## Secreted proteins in the culture fluid of Armillaria sp. CMW4456 grown in iron-deplete potato dextrose peptone medium

Armillaria species are root-rotting basidiomycete fungi, mostly plant pathogens with both saprophytic and parasitic phases, and iron availability may affect their growth and virulence. Strain CMW4456, an unnamed Armillaria species from Zimbabwe, was grown for three weeks in the dark in liquid potato dextrose peptone medium with no added iron. Glassware was acid-washed to limit iron contamination. Mycelium was removed by centrifugation and the proteins remaining in the culture fluid were analysed. Proteins were matched against predicted proteomes of the strain and of related Armillaria species, so many entries carry gene identifiers from A. gallica, A. ostoyae or A. solidipes.

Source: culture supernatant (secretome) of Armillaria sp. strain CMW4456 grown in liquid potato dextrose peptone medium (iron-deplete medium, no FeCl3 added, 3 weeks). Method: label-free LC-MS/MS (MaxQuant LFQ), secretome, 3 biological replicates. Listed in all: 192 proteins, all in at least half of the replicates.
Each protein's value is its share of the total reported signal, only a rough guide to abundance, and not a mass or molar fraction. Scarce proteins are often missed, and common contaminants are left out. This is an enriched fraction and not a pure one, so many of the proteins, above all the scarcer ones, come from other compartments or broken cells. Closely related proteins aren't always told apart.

| rank | symbol | description | share (%) | detected in |
| --- | --- | --- | --- | --- |
| 1 | ARMSODRAFT_460422 | WSC domain-containing protein | 3.2 | 3/3 |
| 2 | ARMGADRAFT_918799 | Alpha/beta-hydrolase | 3 | 3/3 |
| 3 | ARMOST_02054 |  | 2.8 | 2/3 |
| 4 | ARMOST_00953 |  | 2.6 | 3/3 |
| 5 | ARMGADRAFT_966611 | Phospholipase A-2-activating protein | 2.5 | 3/3 |
| 6 | ARMGADRAFT_1028130 | Carboxypeptidase | 2 | 3/3 |
| 7 | ARMSODRAFT_956450 | Aspartic peptidase A1 | 2 | 3/3 |
| 8 | ARMSODRAFT_508870 | Peptidase S28 | 1.7 | 3/3 |
| 9 | ARMGADRAFT_1012825 | Actin-related protein 2/3 complex subunit | 1.7 | 3/3 |
| 10 | ARMSODRAFT_958063 | Glycoside hydrolase family 31 protein | 1.6 | 3/3 |
| 11 | ARMGADRAFT_1056234 | 1-Cys peroxiredoxin isozyme | 1.6 | 3/3 |
| 12 | ARMGADRAFT_1091669 | Exo-beta-1,3-glucanase | 1.5 | 3/3 |
| 13 | ARMSODRAFT_956407 | DUF1682-domain-containing protein | 1.5 | 3/3 |
| 14 | ARMGADRAFT_915252 | Glucosidase 2 subunit beta | 1.5 | 3/3 |
| 15 | ARMGADRAFT_1060618 | Alpha-galactosidase | 1.3 | 3/3 |
| 16 | ARMSODRAFT_879458 | Alpha/beta-hydrolase | 1.3 | 3/3 |
| 17 | ARMGADRAFT_1009748 | Alpha-amylase | 1.2 | 3/3 |
| 18 | ARMOST_07466 |  | 1.1 | 3/3 |
| 19 | ARMGADRAFT_971556 | Endo/exonuclease/phosphatase domain-containing protein | 1.1 | 3/3 |
| 20 | ARMSODRAFT_962130 | GMC oxidoreductase | 1.1 | 3/3 |
| 21 | ARMGADRAFT_1076352 | Adhesion regulating molecule | 1.1 | 2/3 |
| 22 | ARMGADRAFT_987575 | 26S proteasome subunit P45 | 1 | 2/3 |
| 23 | ARMGADRAFT_409 | Carbohydrate-binding module family 13 protein | 0.95 | 3/3 |
| 24 | ARMGADRAFT_970649 | Glycoside hydrolase family 95 protein | 0.93 | 3/3 |
| 25 | ARMGADRAFT_1017013 | GMC oxidoreductase | 0.91 | 3/3 |
| 26 | ARMSODRAFT_959687 | Glycoside hydrolase family 3 protein | 0.89 | 3/3 |
| 27 | ARMOST_12980 |  | 0.82 | 2/3 |
| 28 | ARMSODRAFT_992582 | Glycoside hydrolase family 79 protein | 0.79 | 3/3 |
| 29 | ARMGADRAFT_992811 | Arginase | 0.73 | 2/3 |
| 30 | ARMSODRAFT_898455 | D-arabinono-1,4-lactone oxidase | 0.57 | 3/3 |
| 31 | ARMGADRAFT_1166286 | DNA helicase | 0.53 | 2/3 |
| 32 | ARMSODRAFT_318517 | Cyclohydrolase | 0.49 | 3/3 |
| 33 | ARMGADRAFT_996838 | Aconitate hydratase, mitochondrial | 0.48 | 2/3 |
| 34 | ARMGADRAFT_1016422 | CTP synthase | 0.47 | 2/3 |
| 35 | ARMOST_09471 |  | 0.45 | 3/3 |
| 36 | ARMGADRAFT_857497 | Ubiquitin | 0.45 | 3/3 |
| 37 | ARMSODRAFT_986831 | Pyruvate dehydrogenase E1 component subunit beta | 0.45 | 3/3 |
| 38 | ARMGADRAFT_1004242 | Alkaline phosphatase | 0.42 | 3/3 |
| 39 | ARMGADRAFT_935599 | Creatinase/aminopeptidase | 0.4 | 3/3 |
| 40 | ARMOST_11007 |  | 0.39 | 3/3 |
| 41 | ARMOST_16227 |  | 0.35 | 3/3 |
| 42 | ARMSODRAFT_926150 | ANTH-domain-containing protein | 0.34 | 2/3 |
| 43 | ARMGADRAFT_958062 | Bifunctional purine biosynthesis protein ade10 | 0.33 | 2/3 |
| 44 | ARMGADRAFT_971143 | Purine and uridine phosphorylase | 0.33 | 2/3 |
| 45 | ARMSODRAFT_959009 | alpha-1,2-Mannosidase | 0.32 | 3/3 |
| 46 | ARMSODRAFT_954498 | Autophagy-related protein 1 | 0.31 | 3/3 |
| 47 | ARMOST_01497 |  | 0.3 | 2/3 |
| 48 | ARMGADRAFT_988284 | H(+)-transporting two-sector ATPase | 0.29 | 2/3 |
| 49 | ARMGADRAFT_963333 | Eukaryotic type KH-domain (KH-domain type I) | 0.27 | 2/3 |
| 50 | ARMSODRAFT_946938 | Ubiquitinyl hydrolase 1 | 0.26 | 2/3 |
| 51 | ARMOST_09992 |  | 0.26 | 2/3 |
| 52 | ARMGADRAFT_1006712 | DNA-directed RNA polymerase subunit beta | 0.25 | 2/3 |
| 53 | ARMSODRAFT_806589 | Neutral ceramidase | 0.24 | 3/3 |
| 54 | ARMGADRAFT_971829 | Beta-glucosidase | 0.24 | 3/3 |
| 55 | ARMSODRAFT_946860 | Glycosyltransferase family 4 protein | 0.24 | 3/3 |
| 56 | ARMGADRAFT_1066857 | Stress response protein NST1 | 0.23 | 3/3 |
| 57 | ARMGADRAFT_1028008 | HIT-like protein | 0.22 | 2/3 |
| 58 | ARMGADRAFT_1016146 | Alcohol oxidase | 0.21 | 3/3 |
| 59 | ARMGADRAFT_86722 | Superoxide dismutase | 0.2 | 3/3 |
| 60 | ARMOST_13379 |  | 0.2 | 2/3 |
| 61 | ARMOST_03647 |  | 0.2 | 2/3 |
| 62 | ARMGADRAFT_1012879 | Activator of Hsp90 ATPase | 0.2 | 2/3 |
| 63 | ARMSODRAFT_951201 | Glucoamylase | 0.2 | 2/3 |
| 64 | ARMSODRAFT_947037 | Kinesin heavy chain | 0.2 | 2/3 |
| 65 | ARMGADRAFT_919703 | HECT-type E3 ubiquitin transferase | 0.2 | 2/3 |
| 66 | ARMSODRAFT_956412 | Glucose-6-phosphate 1-dehydrogenase | 0.19 | 3/3 |
| 67 | ARMGADRAFT_1085163 | 26S proteasome regulatory complex, ATPase RPT6 | 0.19 | 2/3 |
| 68 | ARMGADRAFT_921512 | Phosphoglycerate mutase-like protein | 0.19 | 3/3 |
| 69 | ARMSODRAFT_1084650 | 14-3-3 protein | 0.18 | 3/3 |
| 70 | ARMSODRAFT_949254 | Ribose-phosphate diphosphokinase | 0.18 | 3/3 |
| 71 | ARMOST_08949 |  | 0.18 | 2/3 |
| 72 | ARMSODRAFT_944293 | NADH-ubiquinone oxidoreductase | 0.18 | 2/3 |
| 73 | ARMOST_05821 |  | 0.16 | 2/3 |
| 74 | ARMSODRAFT_883651 | Glycine--tRNA ligase | 0.16 | 2/3 |
| 75 | ARMSODRAFT_932244 | Proteasome subunit alpha type | 0.15 | 2/3 |
| 76 | ARMSODRAFT_927466 | Bifunctional acetylglutamate kinase/N-acetyl-gamma-glutamyl-phosphate reductase | 0.15 | 2/3 |
| 77 | ARMSODRAFT_891952 | Aryl-alcohol oxidase | 0.14 | 2/3 |
| 78 | ARMSODRAFT_926078 | ATP-dependent RNA helicase SUB2 | 0.13 | 3/3 |
| 79 | ARMOST_13670 |  | 0.13 | 2/3 |
| 80 | ARMGADRAFT_1013303 | Glyceraldehyde-3-phosphate dehydrogenase | 0.13 | 3/3 |
| 81 | ARMSODRAFT_951767 | tRNA ligase | 0.13 | 2/3 |
| 82 | ARMGADRAFT_955333 | Peptidyl-prolyl cis-trans isomerase | 0.12 | 3/3 |
| 83 | ARMGADRAFT_923836 | Nucleoside diphosphate kinase | 0.12 | 2/3 |
| 84 | ARMOST_00651 |  | 0.12 | 2/3 |
| 85 | ARMGADRAFT_1012083 | Ubiquitin-protein ligase | 0.11 | 2/3 |
| 86 | ARMGADRAFT_1125788 | Uncharacterized protein | 0.1 | 2/3 |
| 87 | ARMSODRAFT_990615 | Glycoside hydrolase family 25 protein | 0.098 | 2/3 |
| 88 | ARMOST_05495 |  | 0.094 | 2/3 |
| 89 | ARMSODRAFT_642294 | Glycoside hydrolase family 92 protein | 0.093 | 2/3 |
| 90 | ARMGADRAFT_1010487 | Aldehyde dehydrogenase | 0.088 | 3/3 |
| 91 | ARMOST_10158 |  | 0.086 | 2/3 |
| 92 | ARMOST_14760 |  | 0.084 | 3/3 |
| 93 | ARMGADRAFT_917463 | Adenosine kinase | 0.082 | 3/3 |
| 94 | ARMGADRAFT_1158655 | J domain-containing protein | 0.082 | 2/3 |
| 95 | ARMSODRAFT_1077614 | Calcium-transporting ATPase | 0.079 | 2/3 |
| 96 | ARMSODRAFT_949225 | Endoribonuclease L-PSP | 0.077 | 2/3 |
| 97 | ARMGADRAFT_1010341 | Citrate synthase | 0.075 | 3/3 |
| 98 | ARMSODRAFT_653351 | GroES-like protein | 0.074 | 2/3 |
| 99 | ARMSODRAFT_946510 | Proteasome subunit alpha type | 0.074 | 2/3 |
| 100 | ARMGADRAFT_1009702 | P-loop containing nucleoside triphosphate hydrolase protein | 0.072 | 2/3 |
| 101 | ARMGADRAFT_1166965 | Sec63-domain-containing protein | 0.071 | 3/3 |
| 102 | TIF6 | Eukaryotic translation initiation factor 6 | 0.066 | 2/3 |
| 103 | ARMGADRAFT_970727 | 60S ribosomal protein L31 | 0.066 | 2/3 |
| 104 | ARMSODRAFT_708332 | Phosphotransferase | 0.065 | 2/3 |
| 105 | ARMGADRAFT_1049241 | GMP synthase [glutamine-hydrolyzing] | 0.065 | 2/3 |
| 106 | ARMOST_11787 |  | 0.062 | 3/3 |
| 107 | ARMSODRAFT_942052 | Extracellular metalloproteinase | 0.061 | 2/3 |
| 108 | ARMGADRAFT_1058611 | Aldo/keto reductase | 0.06 | 3/3 |
| 109 | ARMOST_03636 |  | 0.055 | 2/3 |
| 110 | ARMGADRAFT_918598 | ATP synthase subunit alpha | 0.055 | 3/3 |
| 111 | ARMGADRAFT_968285 | Uncharacterized protein | 0.052 | 2/3 |
| 112 | ARMGADRAFT_1042395 | Eukaryotic peptide chain release factor GTP-binding subunit | 0.052 | 3/3 |
| 113 | ARMOST_07870 |  | 0.048 | 2/3 |
| 114 | ARMGADRAFT_1049542 | Homocitrate synthase | 0.048 | 2/3 |
| 115 | ARMGADRAFT_947467 | Mitochondrial carrier | 0.046 | 3/3 |
| 116 | ARMGADRAFT_995834 | Protein prenylyltransferase | 0.04 | 3/3 |
| 117 | ARMGADRAFT_1160515 | ADP/ATP translocase | 0.039 | 2/3 |
| 118 | ARMSODRAFT_956455 | Translationally-controlled tumor protein homolog | 0.039 | 2/3 |
| 119 | ARMSODRAFT_1079876 | Fatty acid synthase | 0.037 | 2/3 |
| 120 | ARMOST_11495 |  | 0.037 | 2/3 |
| 121 | RPS0 |  | 0.036 | 3/3 |
| 122 | ARMSODRAFT_935615 | DEAD-domain-containing protein | 0.035 | 2/3 |
| 123 | ARMOST_14991 |  | 0.035 | 3/3 |
| 124 | ARMSODRAFT_951863 | Flavocytochrome c | 0.034 | 3/3 |
| 125 | ARMGADRAFT_1007861 | P-loop containing nucleoside triphosphate hydrolase protein | 0.033 | 2/3 |
| 126 | ARMGADRAFT_1017770 | Acetyl-CoA hydrolase | 0.033 | 2/3 |
| 127 | ARMGADRAFT_960075 | Phosphoglycerate mutase (2,3-diphosphoglycerate-independent) | 0.032 | 3/3 |
| 128 | ARMGADRAFT_1042689 | Calreticulin-domain-containing protein | 0.03 | 3/3 |
| 129 | ARMSODRAFT_926214 | WD40 repeat-like protein | 0.03 | 2/3 |
| 130 | ARMGADRAFT_990974 | Adenosylhomocysteinase | 0.03 | 3/3 |
| 131 | ARMGADRAFT_1157377 | Macrofage activating glyco protein | 0.025 | 2/3 |
| 132 | ARMGADRAFT_1044077 | Aconitate hydratase, mitochondrial | 0.025 | 2/3 |
| 133 | ARMOST_03862 |  | 0.024 | 2/3 |
| 134 | ARMGADRAFT_994151 | Cysteine synthase | 0.023 | 3/3 |
| 135 | ARMGADRAFT_1059041 | 26S proteasome regulatory subunit RPN2 | 0.022 | 2/3 |
| 136 | ARMGADRAFT_980566 | 3-isopropylmalate dehydratase | 0.022 | 2/3 |
| 137 | ARMOST_08813 |  | 0.021 | 2/3 |
| 138 | ARMGADRAFT_996124 | 40S ribosomal protein S14 | 0.02 | 3/3 |
| 139 | ARMGADRAFT_1018404 | Translation initiation factor | 0.019 | 2/3 |
| 140 | ARMSODRAFT_1072610 | Dipeptidyl peptidase 3 | 0.018 | 3/3 |
| 141 | ARMGADRAFT_1061353 | NAD(P)-binding protein | 0.018 | 2/3 |
| 142 | ARMOST_00182 |  | 0.018 | 2/3 |
| 143 | ARMSODRAFT_952602 | Malate synthase | 0.017 | 3/3 |
| 144 | ARMGADRAFT_966364 | 2-isopropylmalate synthase | 0.016 | 2/3 |
| 145 | ARMOST_16921 |  | 0.016 | 3/3 |
| 146 | ARMGADRAFT_1008214 | Acyl-CoA dehydrogenase NM domain-like protein | 0.016 | 2/3 |
| 147 | ARMGADRAFT_986551 | Tubulin beta chain | 0.015 | 3/3 |
| 148 | ARMSODRAFT_960778 | Argininosuccinate synthase | 0.015 | 3/3 |
| 149 | ARMGADRAFT_1004014 | Chaperonin GroL | 0.015 | 3/3 |
| 150 | ARMOST_09036 |  | 0.015 | 2/3 |
| 151 | ARMGADRAFT_1031664 | Formate dehydrogenase | 0.014 | 2/3 |
| 152 | ARMGADRAFT_981066 | DIS3-like exonuclease 2 | 0.014 | 2/3 |
| 153 | ARMSODRAFT_931426 | Isocitrate dehydrogenase | 0.014 | 2/3 |
| 154 | ARMGADRAFT_1010212 | Band 7 domain-containing protein | 0.014 | 2/3 |
| 155 | ARMSODRAFT_959010 | Coatomer, alpha subunit | 0.013 | 3/3 |
| 156 | ARMOST_09438 |  | 0.012 | 2/3 |
| 157 | ARMOST_15753 |  | 0.012 | 3/3 |
| 158 | ARMSODRAFT_990169 | Catalase | 0.011 | 2/3 |
| 159 | ARMGADRAFT_974514 | Copper radical oxidase variant A | 0.011 | 2/3 |
| 160 | ARMGADRAFT_1067187 | GroES-like protein | 0.011 | 3/3 |
| 161 | ARMOST_08926 |  | 0.011 | 3/3 |
| 162 | ARMGADRAFT_1009762 | Isocitrate lyase | 0.011 | 2/3 |
| 163 | ARMGADRAFT_962518 | Heat shock protein 90 | 0.01 | 3/3 |
| 164 | ARMOST_06772 |  | 0.01 | 3/3 |
| 165 | ARMOST_14721 |  | 0.0097 | 3/3 |
| 166 | ARMOST_14236 |  | 0.0093 | 2/3 |
| 167 | ARMSODRAFT_1082229 | Acyl-CoA dehydrogenase NM domain-like protein | 0.0091 | 2/3 |
| 168 | ARMGADRAFT_1058418 | NAD(P)-binding protein | 0.0091 | 3/3 |
| 169 | ARMGADRAFT_914118 | 5-methyltetrahydropteroyltriglutamate--homocysteine S-methyltransferase | 0.0088 | 3/3 |
| 170 | ARMGADRAFT_517152 | Ribosomal protein L5 | 0.0084 | 2/3 |
| 171 | ARMSODRAFT_961870 | Saccharopine dehydrogenase | 0.0084 | 3/3 |
| 172 | ARMGADRAFT_1054235 | T-complex protein 1 zeta subunit | 0.0078 | 2/3 |
| 173 | ARMOST_09688 |  | 0.0078 | 3/3 |
| 174 | ARMOST_13466 |  | 0.0078 | 2/3 |
| 175 | ARMGADRAFT_1006560 | NADH-cytochrome b5 reductase | 0.0073 | 3/3 |
| 176 | ARMGADRAFT_957571 | Pyruvate kinase | 0.0071 | 2/3 |
| 177 | ARMSODRAFT_897319 | Septin | 0.0069 | 2/3 |
| 178 | ARMOST_04474 |  | 0.0066 | 3/3 |
| 179 | ARMGADRAFT_977704 | Serine hydroxymethyltransferase | 0.0062 | 2/3 |
| 180 | ARMSODRAFT_986801 | Peroxisomal 3-ketoacyl-CoA-thiolase | 0.0057 | 3/3 |
| 181 | ARMGADRAFT_1074366 | Linoleate diol synthase | 0.0053 | 2/3 |
| 182 | ARMGADRAFT_1082925 | Glutamine--fructose-6-phosphate transaminase (isomerizing) | 0.0053 | 2/3 |
| 183 | ARMOST_10714 |  | 0.0045 | 2/3 |
| 184 | ARMOST_15019 |  | 0.0041 | 2/3 |
| 185 | ARMOST_07890 |  | 0.0038 | 3/3 |
| 186 | ARMOST_01211 |  | 0.0035 | 2/3 |
| 187 | ARMSODRAFT_953111 | Xylitol dehydrogenase | 0.0031 | 2/3 |
| 188 | Armme1_1 |  | 0.0026 | 2/3 |
| 189 | ARMGADRAFT_371831 | Phosphopyruvate hydratase | 0.002 | 3/3 |
| 190 | ARMSODRAFT_953060 | Glutamine synthetase | 0.002 | 2/3 |
| 191 | ARMOST_07041 |  | 0.0017 | 2/3 |
| 192 | ARMSODRAFT_930150 | 40s ribosomal protein s5-1 | 0.00086 | 2/3 |

Extracellular hydrolases dominate the list: peptidases (a carboxypeptidase, aspartic peptidase A1, peptidase S28), glycoside hydrolases of several families, exo-beta-1,3-glucanase, alpha-galactosidase and alpha-amylase. GMC oxidoreductases typical of wood-decaying fungi also rank high. Cytoplasmic proteins such as an Arp2/3 complex subunit, a 26S proteasome subunit and CTP synthase also appear, probably released by lysing hyphae in the ageing three-week cultures.